Homo sapiens WD repeat-containing protein 89 (WDR89)

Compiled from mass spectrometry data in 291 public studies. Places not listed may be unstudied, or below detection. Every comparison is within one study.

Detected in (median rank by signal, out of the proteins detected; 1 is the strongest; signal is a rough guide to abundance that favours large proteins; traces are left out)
GP2d cells  rank 2100 of 6700 (1 study)
MAST109 cells  rank 2400 of 8700 (1 study)
KCNR cells  rank 2900 of 8700 (1 study)
HaCaT cells (Homo sapiens with Human alphaherpesvirus 1)  rank 2500 of 6600 (1 study)
Mast97 cells  rank 3000 of 8700 (1 study)
NBL-S cells  rank 2000 of 3900 (1 study)
KYSE-270 cells  rank 3000 of 8300 (1 study)
CD4+ T cells  rank 2900 of 7700 (2 studies, 2000 to 3900)
143B cells  rank 2300 of 4500 (1 study)
Ramos cells  rank 2500 of 5400 (2 studies, 2400 to 2600)
pluripotent stem cells  rank 2600 of 5600 (1 study)
NALM-6 cells  rank 3200 of 8100 (1 study)
HT-1080 cells  rank 3300 of 8500 (2 studies, 3200 to 3500)
T-ALL cells  rank 2500 of 4800 (2 studies, 790 to 4200)
embryoid bodies  rank 3600 of 9500 (1 study)
prostate cancer cells  rank 3600 of 9600 (1 study)
PSN1 cells  rank 3600 of 8900 (1 study)
DLD-1 cells  rank 3600 of 8900 (3 studies, 1600 to 4300)
N/TERT-1 keratinocytes  rank 3200 of 6900 (1 study)
low-grade serous ovarian cancer cells  rank 2200 of 3400 (1 study)
CD4+CCR6+ T cells  rank 2700 of 5000 (1 study)
naive T cells  rank 2900 of 5400 (1 study)
LP-1 cells  rank 3600 of 8100 (1 study)
colorectal cancer organoids  rank 3100 of 6300 (2 studies, 2700 to 3600)
Flp-In T-REx 293 cells  rank 3600 of 8300 (1 study)
LS180 cells  rank 4200 of 11000 (1 study)
HEK293T cells  rank 3400 of 7200 (15 studies, middle half 3000 to 4400)
VL-17A cells  rank 3200 of 6100 (1 study)
MEG-01 cells  rank 3500 of 7400 (1 study)
pancreatic cancer cells  rank 3500 of 7000 (2 studies, 2000 to 4900)
CD34+ hematopoietic stem/progenitor cells  rank 3400 of 7000 (1 study)
mesenchymal stem cells  rank 3400 of 6800 (1 study)
iPSC-derived neuronal cells  rank 3600 of 7600 (1 study)
naive pluripotent stem cells  rank 2700 of 4300 (1 study)
memory T cells  rank 3100 of 5500 (1 study)
KM12 cells  rank 3400 of 6700 (1 study)
HCT116 cells  rank 3400 of 6700 (15 studies, middle half 3200 to 4100)
SNU-C5 cells (Homo sapiens with Escherichia coli)  rank 4000 of 9100 (1 study)
SW620 cells  rank 3600 of 7200 (2 studies, 3300 to 3800)
HEK293T cells (Homo sapiens with Severe acute respiratory syndrome coronavirus 2)  rank 3100 of 5200 (1 study)
HFFF-TERT fibroblasts (Homo sapiens with human cytomegalovirus)  rank 3200 of 5800 (1 study)
cultured breast cell line  rank 3500 of 6900 (1 study)
cervical squamous cell carcinoma cells  rank 3400 of 6300 (1 study)
peripheral blood mononuclear cells  rank 3400 of 6300 (3 studies, 3300 to 4100)
AML cells  rank 3400 of 6300 (2 studies, 2900 to 3900)
OPM-2 cells  rank 3900 of 8100 (1 study)
BeWo b30 cells  rank 2700 of 4000 (1 study)
NCI-H1568 cells  rank 3700 of 7200 (1 study)
SNU-C5 cells  rank 3900 of 8000 (1 study)
HL-60 cells  rank 3300 of 5600 (2 studies, 2900 to 3600)
acute myeloid leukemia cells  rank 2900 of 4300 (1 study)
MD55A3 cells  rank 3800 of 7700 (1 study)
fibroblasts (Homo sapiens with Human betaherpesvirus 5)  rank 3600 of 6900 (1 study)
Panc 10.05 cells  rank 3200 of 5500 (1 study)
MUTZ-3 cells  rank 2800 of 4200 (1 study)
Jurkat cells  rank 3600 of 6800 (11 studies, middle half 3500 to 4100)
SUM159PT cells  rank 3600 of 6800 (2 studies, 2800 to 4500)
LS1034 cells  rank 3900 of 7900 (1 study)
OCI-AML2 cells  rank 2900 of 4400 (1 study)
MOLT-4 cells  rank 3500 of 6100 (1 study)
OECM-1 cells  rank 3600 of 6700 (1 study)
MV4-11 cells  rank 3700 of 7000 (4 studies, 3100 to 4600)
LNCaP AI cells  rank 3700 of 6700 (1 study)
K562 cells  rank 3800 of 7200 (10 studies, middle half 3300 to 4700)
trophoblast stem cells  rank 3000 of 4400 (1 study)
SNU-423 cells  rank 3700 of 6600 (1 study)
iPSC-derived cardiomyocytes  rank 4800 of 11000 (1 study)
mobilized peripheral blood CD34+ cells  rank 4100 of 8300 (1 study)
NCI-H2030 cells  rank 3600 of 6200 (1 study)
A673 cells  rank 3600 of 6300 (1 study)
NCI-H1975 cells  rank 4100 of 7900 (1 study)
SH-SY5Y cells  rank 4300 of 8600 (8 studies, middle half 3600 to 5000)
U2OS cells  rank 4000 of 7500 (8 studies, middle half 3300 to 4300)
OV231 cells  rank 3900 of 7200 (1 study)
SW480 cells  rank 4200 of 8200 (4 studies, 3200 to 5900)
induced pluripotent stem cells  rank 4100 of 8000 (9 studies, middle half 4000 to 4900)
MDA-MB-468 cells  rank 4800 of 11000 (1 study)
D283 Med cells  rank 4600 of 9600 (1 study)
BE(2)-C cells  rank 4000 of 7400 (1 study)
trophectoderm-like cells  rank 4300 of 8600 (1 study)
BLM cells  rank 4100 of 7700 (1 study)
1321N1 cells  rank 4900 of 11000 (1 study)
A549 cells (Homo sapiens with Influenza A virus)  rank 4400 of 8800 (2 studies, 4000 to 4800)
leukemic stem/progenitor cells  rank 4200 of 7800 (1 study)
RC-K8 cells  rank 4200 of 7800 (1 study)
SU.86.86 cells  rank 4200 of 7900 (1 study)
HAP1 cells  rank 4000 of 7100 (7 studies, 1900 to 5200)
SW1463 cells  rank 4400 of 8600 (1 study)
lymphoma cell lines  rank 4500 of 9100 (1 study)
Hep3B2.1-7 cells  rank 3900 of 6600 (1 study)
urothelial cells (Homo sapiens with BK polyomavirus)  rank 4100 of 7500 (1 study)
urothelial cells  rank 4100 of 7500 (1 study)
THP-1 cells  rank 3800 of 6200 (5 studies, 1700 to 4300)
osteosarcoma cells  rank 4100 of 7100 (1 study)
breast tumor  rank 3400 of 4900 (1 study)
iPSC-derived microglia  rank 3900 of 6500 (1 study)
TEX cells  rank 4000 of 6800 (1 study)
PC-3 cells  rank 4300 of 7600 (3 studies, 2700 to 4300)
H441 cells  rank 4300 of 7700 (2 studies, 4100 to 4600)
SK-MEL-147 cells  rank 4400 of 8000 (1 study)
TIG-3 cells  rank 4000 of 6700 (1 study)
SK-MEL-28 cells  rank 5100 of 11000 (1 study)
LNCaP cells  rank 4000 of 6600 (3 studies, 3200 to 4400)
LM2 cells  rank 4200 of 7400 (1 study)
colon organoids  rank 4300 of 7500 (1 study)
gastric cancer cell lines  rank 4300 of 7500 (1 study)
MDA-MB-231 cells  rank 4100 of 6600 (9 studies, middle half 3600 to 4300)
ME-1 cells  rank 3800 of 5800 (1 study)
embryonic stem cells  rank 4500 of 8100 (4 studies, 2300 to 4900)
HEL cells  rank 3700 of 5500 (1 study)
JeKo-1 cells  rank 3700 of 5500 (1 study)
Calu-3 cells (Homo sapiens with Severe acute respiratory syndrome coronavirus 2)  rank 4300 of 7500 (2 studies, 3700 to 5000)
MCF-7 cells  rank 4400 of 7700 (10 studies, middle half 3800 to 4900)
ovarian clear cell carcinoma cells  rank 3900 of 6100 (1 study)
HMC3 cells  rank 4500 of 8100 (2 studies, 4300 to 4700)
luminal progenitor cells  rank 3900 of 5800 (1 study)
AMO-1 cells  rank 3700 of 5300 (1 study)
A549-ACE2 cells (Homo sapiens with Severe acute respiratory syndrome coronavirus 2)  rank 4100 of 6300 (1 study)
HepG2 cells  rank 4600 of 7800 (9 studies, middle half 4100 to 4700)
RKO cells  rank 4400 of 7100 (4 studies, 3500 to 5000)
MCF10A cells  rank 4400 of 7200 (3 studies, 4100 to 6000)
Flp-In 293 cells  rank 4500 of 7700 (1 study)
iPSC-derived astrocytes (Homo sapiens with JC polyomavirus)  rank 4500 of 7600 (1 study)
U-87 MG cells  rank 4600 of 7900 (2 studies, 4600 to 4700)
KG-1a cells  rank 4000 of 6000 (1 study)
Huh7 cells (Homo sapiens with SARS coronavirus)  rank 4200 of 6500 (1 study)
OVCAR-3 cells  rank 4900 of 8700 (2 studies, 4400 to 5300)
GSC456 glioblastoma stem cells  rank 4400 of 7000 (1 study)
MCF7 and T47D cells  rank 4500 of 7400 (1 study)
HEK293 cells  rank 4800 of 8200 (12 studies, middle half 4600 to 5100)
colon cancer cells  rank 4100 of 6100 (1 study)
giant cell tumor of bone cells  rank 4400 of 7000 (1 study)
Ewing sarcoma cells  rank 4600 of 7300 (1 study)
Kasumi-1 cells  rank 4100 of 5900 (1 study)
SK-N-BE(2) cells  rank 4300 of 6600 (2 studies, 3800 to 4800)
Ishikawa cells  rank 4400 of 6800 (1 study)
SW1990 cells  rank 4500 of 7000 (1 study)
PANC-1 cells  rank 4900 of 8200 (2 studies, 4800 to 4900)
hESC-derived organoids  rank 4500 of 7200 (1 study)
NCI-H660 cells  rank 5200 of 9500 (1 study)
pericytes (Homo sapiens with Human immunodeficiency virus 1 with Severe acute respiratory syndrome coronavirus 2)  rank 4300 of 6500 (1 study)
A549-ACE2 cells  rank 4300 of 6300 (1 study)
BT-474 cells  rank 4200 of 6100 (3 studies, 3100 to 5200)
choroid plexus organoids  rank 4300 of 6300 (1 study)
pericytes (Homo sapiens with Severe acute respiratory syndrome coronavirus 2)  rank 4400 of 6500 (1 study)
U1 cells (Homo sapiens with Human immunodeficiency virus 1)  rank 4300 of 6400 (1 study)
renal proximal tubular epithelial cells (Homo sapiens with BK polyomavirus)  rank 4700 of 7500 (1 study)
iPSC-derived neural cells  rank 5000 of 8300 (1 study)
MIA PaCa-2 cells  rank 4500 of 6900 (4 studies, 4200 to 5000)
renal proximal tubular epithelial cells  rank 4700 of 7500 (1 study)
A375 cells  rank 5200 of 9000 (1 study)
pericytes  rank 4500 of 6500 (1 study)
mesangial cells  rank 4600 of 6800 (1 study)
TT cells  rank 5000 of 8100 (1 study)
A549 cells (Homo sapiens with Simian adenovirus Y25 with Severe acute respiratory syndrome coronavirus 2)  rank 4400 of 6400 (1 study)
SK-MEL-2 cells  rank 4500 of 6600 (1 study)
A549 cells  rank 4900 of 7700 (8 studies, middle half 4300 to 5300)
A431 cells  rank 5000 of 8000 (2 studies, 4700 to 5300)
22Rv1 cells  rank 4800 of 7300 (1 study)
KBM-7 cells  rank 4900 of 7500 (1 study)
WM239A cells  rank 4800 of 7200 (1 study)
bone marrow mesenchymal stem cells  rank 4700 of 7100 (1 study)
Huh7 cells  rank 5000 of 7800 (6 studies, 3100 to 5800)
U937 cells  rank 4800 of 7300 (1 study)
MM.1S cells  rank 4700 of 7000 (3 studies, 4000 to 5400)
Huh7 cells (Homo sapiens with MERS coronavirus)  rank 4700 of 6900 (1 study)
HT-29 cells  rank 5400 of 9100 (3 studies, 210 to 6100)
Merkel cell carcinoma xenograft tumor (Homo sapiens with Mus musculus)  rank 5900 of 11000 (1 study)
fibroblasts  rank 4800 of 7200 (2 studies, 4500 to 5200)
EBC-1 cells  rank 4800 of 7100 (1 study)
COR-L24 cells  rank 5300 of 8500 (1 study)
SEM cells  rank 5200 of 8100 (1 study)
colorectal tumor  rank 5800 of 10000 (1 study)
THP-1 macrophages  rank 4900 of 7100 (1 study)
medulloblastoma  rank 4900 of 7200 (1 study)
cancer cell lines  rank 5000 of 7300 (1 study)
THP-1 macrophages (Homo sapiens with Vaccinia virus)  rank 5000 of 7200 (1 study)
HEK293 Flp-In cells  rank 5400 of 8400 (1 study)
LPS141 cells  rank 5300 of 8200 (1 study)
iPSC-derived macrophages  rank 5600 of 9100 (1 study)
JJN-3 cells  rank 5400 of 8400 (1 study)
foreskin fibroblasts  rank 5600 of 9000 (1 study)
BT-20 cells  rank 5400 of 8100 (1 study)
HaCaT cells  rank 5500 of 8400 (3 studies, 2400 to 5800)
cerebral organoids  rank 5300 of 7800 (1 study)
NCI-H929 cells  rank 5600 of 8500 (1 study)
MEL202 R625G-DEG cells  rank 5500 of 7900 (1 study)
cultured cancer cells  rank 5700 of 8300 (1 study)
kidney tubular epithelial cells  rank 6200 of 9200 (1 study)

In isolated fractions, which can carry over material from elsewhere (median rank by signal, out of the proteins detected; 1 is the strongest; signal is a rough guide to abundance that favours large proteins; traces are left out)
Huh7 cells, nucleus  rank 1100 of 4200 (1 study)
HEK293 cells, chromatin  rank 1200 of 4500 (1 study)
LS1034 cells, culture medium  rank 1400 of 5700 (1 study)

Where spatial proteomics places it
nucleus  U2OS cells, NCI-H1568 cells, NCI-H1975 cells, NCI-H2009 cells, NCI-H727 cells, Flp-In 293 cells, HEK293 cells, iNeurons, CFBE41o- cells

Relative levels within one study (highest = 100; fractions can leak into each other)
biliary tract cancer cell lines 100, bone cancer cell lines 99, upper aerodigestive tract cancer cell lines 68, autonomic ganglia cancer cell lines 66, down to kidney cancer cell lines 33
KYSE-270 cells 100, SU.86.86 cells 46, COR-L24 cells 29, TT cells 19
induced pluripotent stem cells 100, iPSC-derived endothelial cells 24, HUVEC 24
U2OS cells 100, HCT116 cells 85, HEK293T cells 75, RPE1 cells 51
Jurkat cells 100, NCI-H1975 cells 87, BLM cells 79, NCI-H2030 cells 73, down to A431 cells 41
Panc 10.05 cells 100, MIA PaCa-2 cells 49, SW1990 cells 48, HPAC cells 45, down to PANC-1 cells 28
fractions of neural stem cells: nucleus 100, whole 43, cytosol 41

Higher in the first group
embryoid bodies differentiated from human HS980 embryonic stem cells vs human HS980 embryonic stem cells | embryoid body differentiation vs undifferentiated stem cells | 1.3× (n=3)
patient-derived GNS166 glioma stem cells cultured as adherent neural stem cell cultures | 5 µM FRB56 vs untreated | 1.6× (n=4)
human HMC3 microglial cells | narciclasine (24 h) vs DMSO | 1.7× (n=3)
human induced pluripotent stem cells 201B7 vs human dermal fibroblasts HDF1388 in culture | iPSC 201B7 vs parental dermal fibroblasts | 4.7× (n=3)
human NGN3-inducible iPSC-derived neurons (NGN3m line) differentiated in culture | day 5 vs day 0 of doxycycline-induced NGN3 differentiation | 1.7× (n=3)
human Ff-I01 iPSCs differentiated into hepatocyte-like cells in 2D culture | day 7 of differentiation vs day 0 iPSCs | 1.3× (n=3)
human K029A melanoma cells | chronic BRAF-inhibitor resistant vs parental, both DMSO-treated | 1.5× (n=3)
human PaTu-8902 pancreatic cancer cells | 500 nM brequinar (7 days) vs DMSO | 1.4× (n=3)
chromatin fraction of human U2OS cells | H2O2 (60 min) vs untreated | 1.8× (n=4)
human VL-17A cells (HepG2 derivative overexpressing alcohol dehydrogenase and CYP2E1) | 100 mM ethanol for 48 h vs untreated | 1.6× (n=5)

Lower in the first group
primary B cells isolated from human peripheral blood and cultured | EBV infection (4 days) vs uninfected | 1.3× (n=3)
primary B cells isolated from human peripheral blood and cultured | EBV infection (14 days) vs uninfected | 1.4× (n=3)
primary B cells isolated from human peripheral blood and cultured | EBV infection (28 days) vs uninfected | 1.4× (n=3)
human GSC456 glioblastoma stem cells | YRDC knockdown vs control knockdown, both in high threonine medium | 1.5× (n=4)
human HCC827 lung adenocarcinoma cells | gefitinib-resistant HCC827/GR vs parental HCC827 | 1.7× (n=3)
human HCT116 cells with auxin-inducible degron-tagged UPF1 | auxin-induced UPF1 depletion (24 h) vs DMSO | 1.7× (n=4)
human HEK293T cells | chronic heat stress 39 °C for 4 days vs 37 °C, Hsp90α knockout | 1.8× (n=3)
human HEK293T cells | chronic heat stress 39 °C for 4 days vs 37 °C, Hsp90β knockout | 1.7× (n=3)
NP-40-insoluble fraction of human IMR90 lung fibroblasts | replicative senescent vs proliferative | 1.5× (n=4)
human hiPSC-derived Ngn2-induced neurons vs human hiPSCs | Ngn2-induced neurons (18 days) vs hiPSCs | 2× (n=2)
H9 human embryonic stem cells differentiating into induced neurons by NGN2 induction | day 8 vs day 0 of neuronal differentiation | 1.4× (n=2)
H9 human embryonic stem cells differentiating into induced neurons by NGN2 induction | day 10 vs day 0 of neuronal differentiation | 1.6× (n=2)
H9 human embryonic stem cells differentiating into induced neurons by NGN2 induction | day 12 vs day 0 of neuronal differentiation | 1.4× (n=2)
human iPSC-derived cells carrying doxycycline-inducible NGN2, cultured feeder-free | day 7 of neuronal induction vs undifferentiated iPSCs | 2.7× (n=3)
human iPSC-derived cells carrying doxycycline-inducible NGN2, cultured feeder-free | day 14 of neuronal induction vs undifferentiated iPSCs | 2.5× (n=3)
human iPSC-derived endothelial cells vs human induced pluripotent stem cells | iPSC-derived endothelial cells (day 21) vs undifferentiated iPSCs | 3.3× (n=3)
human induced pluripotent stem cells differentiated into keratinocytes in culture | day 17 of differentiation vs day 0 | 1.6× (n=5)
human KOLF2.1J iPSCs differentiated into neurons in culture | day 10 of neuronal differentiation vs undifferentiated iPSCs | 2.1× (n=5)
human KOLF2.1J iPSCs differentiated into neurons in culture | day 14 of neuronal differentiation vs undifferentiated iPSCs | 2.9× (n=5)
human KOLF2.1J iPSCs differentiated into neurons in culture | day 21 of neuronal differentiation vs undifferentiated iPSCs | 2.6× (n=5)
human KOLF2.1J iPSCs differentiated into neurons in culture | day 28 of neuronal differentiation vs undifferentiated iPSCs | 3.3× (n=5)
human iPSC-derived (KOLF2.1J) neurons differentiated for 21 days | HSV-1 (MOI 0.1, 5 days) vs mock infection | 2.1× (n=3)
human Ff-I01 iPSCs differentiated into hepatocyte-like cells in 2D culture | day 13 of differentiation vs day 0 iPSCs | 1.7× (n=3)
human Ff-I01 iPSCs differentiated into hepatocyte-like cells in 2D culture | day 17 of differentiation vs day 0 iPSCs | 1.8× (n=2)
human Ff-I01 iPSCs differentiated into hepatocyte-like cells in 2D culture | day 21 of differentiation vs day 0 iPSCs | 2.8× (n=3)
human LNCaP cells grown in charcoal-stripped serum medium | 10 nM R1881 vs ethanol vehicle | 1.7× (n=3)
human MDA-MB-231 breast cancer cells | palbociclib (7 days) vs DMSO, in serum-containing medium | 1.8× (n=2)
human MDA-MB-231 breast cancer cells | palbociclib (7 days) vs DMSO, serum-free medium for the last 24 h | 1.8× (n=3)
human ReNcell neural stem cells differentiated into neurons | day 8 vs day 0 of neuronal induction, 2D culture | 1.5× (n=2)
human ReNcell neural stem cells differentiated into neurons | day 3 vs day 0 of neuronal induction, 3D culture | 2× (n=2)
human ReNcell neural stem cells differentiated into neurons | day 8 vs day 0 of neuronal induction, 3D culture | 1.7× (n=2)
human ReNcell neural stem cells differentiated into neurons | day 18 vs day 0 of neuronal induction, 3D culture | 2× (n=2)
PMA-differentiated human THP-1 macrophages vs human THP-1 cells | PMA-differentiated M0 macrophages vs undifferentiated THP-1 monocytes | 1.7× (n=3)

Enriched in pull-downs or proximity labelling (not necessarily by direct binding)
anti-IGF2BP3 or control IgG immunoprecipitates from human HCT116 cells | anti-IGF2BP3 pull-down vs control IgG, tunicamycin | quantified only in IGF2BP3 tunicamycin (n=3)
streptavidin pull-downs from human U2OS Flp-In T-REx cells expressing TurboID fusions, induced with tetracycline for 24 h | TurboID-Δ133p53β pull-down vs TurboID alone | quantified only in Δ133p53β (n=3)

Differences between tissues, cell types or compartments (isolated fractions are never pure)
Homo sapiens CD4+ T cells | nucleus vs cytosol, resting cells | 2.9× higher (n=3)
Homo sapiens cultured cells | nucleus vs cytoplasm in mock-infected cells | 5.3× higher (n=4)
laser-microdissected epithelial cells from human fallopian tube lesions and high-grade serous carcinoma | FOXJ1-positive vs FOXJ1-negative epithelium | 1.9× lower (n=25)
Homo sapiens | foreskin fibroblasts vs H9 embryonic stem cells | 1.3× lower (n=3)
Homo sapiens foreskin fibroblasts | nuclear vs cytoplasmic fraction, mock-infected | quantified only in Nucleus mock (n=3)
Homo sapiens HEK293F cells | nuclear fraction vs cytoplasmic fraction | 5.2× higher (n=4)
Homo sapiens | HUVECs vs iPSCs | 3.8× lower (n=3)
human neural stem cells | nucleus vs whole cell input | 2.3× higher (n=4)
human neural stem cells | nucleus vs cytosol | 2.5× higher (n=4)

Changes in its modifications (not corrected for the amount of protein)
Y276 and/or Y282 phosphorylation (Q96FK6): human skin-derived mast cells cultured from skin | SCF (8 min) vs untreated | quantified only in SCF 8 min (n=3)
Y276 and/or Y282 phosphorylation (Q96FK6): human skin-derived mast cells cultured from skin | SCF (30 min) vs untreated | quantified only in SCF 30 min (n=3)
Y276 and/or Y282 phosphorylation (Q96FK6): human skin-derived mast cells cultured from foreskin tissue | SCF (8 min) vs untreated | quantified only in SCF 8 min (n=3)
Y276 and/or Y282 phosphorylation (Q96FK6): human skin-derived mast cells cultured from foreskin tissue | SCF (30 min) vs untreated | quantified only in SCF 30 min (n=3)